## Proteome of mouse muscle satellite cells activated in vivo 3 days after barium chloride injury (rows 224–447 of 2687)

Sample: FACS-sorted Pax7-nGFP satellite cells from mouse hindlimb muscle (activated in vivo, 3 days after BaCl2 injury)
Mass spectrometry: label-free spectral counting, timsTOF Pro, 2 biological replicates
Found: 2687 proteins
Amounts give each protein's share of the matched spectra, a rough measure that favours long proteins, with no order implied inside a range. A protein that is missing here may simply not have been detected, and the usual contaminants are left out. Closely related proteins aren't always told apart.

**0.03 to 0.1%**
Alpha-2-macroglobulin-P (A2m); ATP-binding cassette sub-family E member 1 (Abce1); ATP-binding cassette sub-family F member 1 (Abcf1); ATP-binding cassette sub-family F member 2 (Abcf2); Long-chain specific acyl-CoA dehydrogenase, mitochondrial (Acadl); Actin, alpha skeletal muscle (Acta1); Adenylosuccinate synthetase isozyme 2 (Adss2); Adenylate kinase 2, mitochondrial (Ak2); Aldo-keto reductase family 1 member B1 (Akr1b1); Anillin (Anln); AP-2 complex subunit alpha-1 (Ap2a1); AP-2 complex subunit beta (Ap2b1); Rho GDP-dissociation inhibitor 1 (Arhgdia); Rho guanine nucleotide exchange factor 2 (Arhgef2); ATP synthase peripheral stalk subunit d, mitochondrial (Atp5pd); Tyrosine-protein kinase BAZ1B (Baz1b); Myc box-dependent-interacting protein 1 (Bin1); Calumenin (Calu); Calnexin (Canx); Calpain-2 catalytic subunit (Capn2).
Caprin-1 (Caprin1); Cysteine--tRNA ligase, cytoplasmic (Cars1); Caveolae-associated protein 1 (Cavin1); Chromobox protein homolog 3 (Cbx3); T-complex protein 1 subunit zeta (Cct6a); Cyclin-dependent kinase 1 (Cdk1); Cytoskeleton-associated protein 4 (Ckap4); Chloride intracellular channel protein 1 (Clic1); CCHC-type zinc finger nucleic acid binding protein (Cnbp); CCR4-NOT transcription complex subunit 1 (Cnot1); Coatomer subunit beta (Copb1); Coatomer subunit beta' (Copb2); Catenin alpha-1 (Ctnna1); Catenin delta-1 (Ctnnd1); ATP-dependent RNA helicase DDX1 (Ddx1); ATP-dependent RNA helicase DDX39A (Ddx39a); Probable ATP-dependent RNA helicase DDX46 (Ddx46); Probable ATP-dependent RNA helicase DDX6 (Ddx6); Exosome complex exonuclease RRP44 (Dis3); Dihydrolipoyllysine-residue acetyltransferase component of pyruvate dehydrogenase complex, mitochondrial (Dlat).
Dihydropyrimidinase-related protein 2 (Dpysl2); Proteasome adapter and scaffold protein ECM29 (Ecpas); Elongation factor 1-beta (Eef1b); EH domain-containing protein 4 (Ehd4); Eukaryotic translation initiation factor 2A (Eif2a); Eukaryotic translation initiation factor 2 subunit 1 (Eif2s1); Eukaryotic translation initiation factor 2 subunit 3, X-linked (Eif2s3x); Eukaryotic translation initiation factor 3 subunit D (Eif3d); Eukaryotic translation initiation factor 3 subunit E (Eif3e); Eukaryotic translation initiation factor 3 subunit L (Eif3l); Eukaryotic translation initiation factor 3 subunit M (Eif3m); Eukaryotic initiation factor 4A-III (Eif4a3); Eukaryotic translation initiation factor 4 gamma 2 (Eif4g2); Eukaryotic translation initiation factor 5A-1 (Eif5a); S-formylglutathione hydrolase (Esd); Electron transfer flavoprotein subunit alpha, mitochondrial (Etfa); rRNA 2'-O-methyltransferase fibrillarin (Fbl); Far upstream element-binding protein 1 (Fubp1); RNA-binding protein FUS (Fus); Glucose-6-phosphate 1-dehydrogenase X (G6pdx).
Neutral alpha-glucosidase AB (Ganab); Glycine--tRNA ligase (Gars1); Elongation factor G, mitochondrial (Gfm1); GMP synthase [glutamine-hydrolyzing] (Gmps); Aspartate aminotransferase, cytoplasmic (Got1); Aspartate aminotransferase, mitochondrial (Got2); Glycerol-3-phosphate dehydrogenase, mitochondrial (Gpd2); Gelsolin (Gsn); Glutathione S-transferase P 1 (Gstp1); Histone H1.2 (H1-2); Histone H1.4 (H1-4); Histone H1.5 (H1-5); Histone H3.3C (H3-5/H3c1/H3c2/…); Trifunctional enzyme subunit alpha, mitochondrial (Hadha); Hemoglobin subunit beta-1 (Hbb-b1); Hydroxymethylglutaryl-CoA synthase, cytoplasmic (Hmgcs1); Heterogeneous nuclear ribonucleoproteins C1/C2 (Hnrnpc); E3 ubiquitin-protein ligase HUWE1 (Huwe1); Hypoxia up-regulated protein 1 (Hyou1); Insulin-degrading enzyme (Ide).
Isocitrate dehydrogenase [NADP], mitochondrial (Idh2); Isocitrate dehydrogenase [NAD] subunit alpha, mitochondrial (Idh3a); MICOS complex subunit Mic60 (Immt); Importin-4 (Ipo4); Integrin beta-1 (Itgb1); Inter-alpha-trypsin inhibitor heavy chain H2 (Itih2); Lysine--tRNA ligase (Kars1); Laminin subunit beta-2 (Lamb2); Cytosol aminopeptidase (Lap3); DNA ligase 1 (Lig1); Lamin-B2 (Lmnb2); Leucine-rich repeat-containing protein 59 (Lrrc59); Microtubule-associated protein 4 (Map4); Methionine--tRNA ligase, cytoplasmic (Mars1); Matrin-3 (Matr3); DNA replication licensing factor MCM4 (Mcm4); DNA replication licensing factor MCM5 (Mcm5); S-methyl-5'-thioadenosine phosphorylase (Mtap); Monofunctional C1-tetrahydrofolate synthase, mitochondrial (Mthfd1l); Exosome RNA helicase MTR4 (Mtrex).
Myosin-4 (Myh4); Myosin regulatory light chain 12B (Myl12b); Unconventional myosin-Ic (Myo1c); N-alpha-acetyltransferase 15, NatA auxiliary subunit (Naa15); Nascent polypeptide-associated complex subunit alpha, muscle-specific form (Naca); Asparagine--tRNA ligase, cytoplasmic (Nars1); Nuclear autoantigenic sperm protein (Nasp); RNA cytidine acetyltransferase (Nat10); Condensin complex subunit 1 (Ncapd2); NADH-ubiquinone oxidoreductase 75 kDa subunit, mitochondrial (Ndufs1); Nucleoside diphosphate kinase A (Nme1); BOS complex subunit NOMO1 (Nomo1); Nucleolar protein 56 (Nop56); Nucleolar protein 58 (Nop58); RNA cytosine C(5)-methyltransferase NSUN2 (Nsun2); Nuclear pore complex protein Nup155 (Nup155); Nuclear pore complex protein Nup93 (Nup93); Ornithine aminotransferase, mitochondrial (Oat); 2-oxoglutarate dehydrogenase complex component E1 (Ogdh); Bifunctional phosphoribosylaminoimidazole carboxylase/phosphoribosylaminoimidazole succinocarboxamide synthetase (Paics).
Serine/threonine-protein kinase PAK 1 (Pak1); Proliferating cell nuclear antigen (Pcna); Protein RRP5 homolog (Pdcd11); Protein disulfide-isomerase A4 (Pdia4); Protein disulfide-isomerase A6 (Pdia6); Phosphoribosylformylglycinamidine synthase (Pfas); Prohibitin 1 (Phb1); Inorganic pyrophosphatase (Ppa1); Peptidyl-prolyl cis-trans isomerase D (Ppid); Serine/threonine-protein phosphatase 2A catalytic subunit beta isoform (Ppp2cb); Peroxiredoxin-1 (Prdx1); Peroxiredoxin-6 (Prdx6); Proteasome subunit alpha type-7 (Psma7); 26S proteasome regulatory subunit 4 (Psmc1); 26S proteasome regulatory subunit 6A (Psmc3); 26S proteasome regulatory subunit 6B (Psmc4); 26S proteasome regulatory subunit 8 (Psmc5); 26S proteasome regulatory subunit 10B (Psmc6); 26S proteasome non-ATPase regulatory subunit 11 (Psmd11); 26S proteasome non-ATPase regulatory subunit 13 (Psmd13).
26S proteasome non-ATPase regulatory subunit 3 (Psmd3); 26S proteasome non-ATPase regulatory subunit 6 (Psmd6); Polypyrimidine tract-binding protein 1 (Ptbp1); Prostaglandin E synthase 3 (Ptges3); Prothymosin alpha (Ptma); Poly(U)-binding-splicing factor PUF60 (Puf60); Glutamine--tRNA ligase (Qars1); GTP-binding nuclear protein Ran (Ran); Regulator of chromosome condensation (Rcc1); Ribonuclease inhibitor (Rnh1); Large ribosomal subunit protein uL16 (Rpl10); Large ribosomal subunit protein eL13 (Rpl13); Large ribosomal subunit protein uL22 (Rpl17); Large ribosomal subunit protein eL18 (Rpl18); Large ribosomal subunit protein eL20 (Rpl18a); Large ribosomal subunit protein eL21 (Rpl21); Large ribosomal subunit protein uL14 (Rpl23); Large ribosomal subunit protein uL23 (Rpl23a); Large ribosomal subunit protein eL24 (Rpl24); Large ribosomal subunit protein eL27 (Rpl27).
Large ribosomal subunit protein eL30 (Rpl30); Large ribosomal subunit protein uL2 (Rpl8); Dolichyl-diphosphooligosaccharide--protein glycosyltransferase subunit 1 (Rpn1); Small ribosomal subunit protein eS10 (Rps10); Small ribosomal subunit protein eS12 (Rps12); Small ribosomal subunit protein uS15 (Rps13); Small ribosomal subunit protein uS11 (Rps14); Small ribosomal subunit protein uS9 (Rps16); Small ribosomal subunit protein uS13 (Rps18); Small ribosomal subunit protein uS7 (Rps5); Small ribosomal subunit protein eS7 (Rps7); Small ribosomal subunit protein uS4 (Rps9); Ribosome-binding protein 1 (Rrbp1); Ribonucleoside-diphosphate reductase large subunit (Rrm1); Ribonucleoside-diphosphate reductase subunit M2 (Rrm2); RRP12-like protein (Rrp12); Ribosomal L1 domain-containing protein 1 (Rsl1d1); RuvB-like 1 (Ruvbl1); Serine--tRNA ligase, cytoplasmic (Sars1); Protein transport protein Sec23B (Sec23b).
Protein transport protein Sec31A (Sec31a); Septin-11 (Septin11); Septin-9 (Septin9); Antithrombin-III (Serpinc1); Protein SET (Set); Splicing factor 3A subunit 1 (Sf3a1); Solute carrier family 25 member 3 (Slc25a3); SWI/SNF-related matrix-associated actin-dependent regulator of chromatin subfamily A member 4 (Smarca4); Structural maintenance of chromosomes protein 1A (Smc1a); Structural maintenance of chromosomes protein 2 (Smc2); Structural maintenance of chromosomes protein 3 (Smc3); Structural maintenance of chromosomes protein 4 (Smc4); Small nuclear ribonucleoprotein Sm D2 (Snrpd2); Spermidine synthase (Srm); Serine/arginine repetitive matrix protein 2 (Srrm2); Serine/arginine-rich splicing factor 1 (Srsf1); Lupus La protein homolog (Ssb); FACT complex subunit SSRP1 (Ssrp1); Serine-threonine kinase receptor-associated protein (Strap); Protein SGT1 homolog (Sugt1).
TAR DNA-binding protein 43 (Tardbp); Threonine--tRNA ligase 1, cytoplasmic (Tars1); Transducin beta-like protein 3 (Tbl3); Thimet oligopeptidase (Thop1); Transportin-1 (Tnpo1); Tropomyosin alpha-1 chain (Tpm1); Tropomyosin alpha-4 chain (Tpm4); Translationally-controlled tumor protein (Tpt1); Pre-rRNA-processing protein TSR1 homolog (Tsr1); Titin (Ttn); Tubulin beta-2A chain (Tubb2a); Tubulin beta-4B chain (Tubb4b); Elongation factor Tu, mitochondrial (Tufm); Thioredoxin (Txn); Thioredoxin domain-containing protein 5 (Txndc5); E3 ubiquitin-protein ligase UBR4 (Ubr4); UDP-glucose:glycoprotein glucosyltransferase 1 (Uggt1); Cytochrome b-c1 complex subunit 1, mitochondrial (Uqcrc1); Cytochrome b-c1 complex subunit 2, mitochondrial (Uqcrc2); Ubiquitin carboxyl-terminal hydrolase 14 (Usp14).
Ubiquitin carboxyl-terminal hydrolase 5 (Usp5); Non-selective voltage-gated ion channel VDAC2 (Vdac2); Exportin-5 (Xpo5); 14-3-3 protein theta (Ywhaq).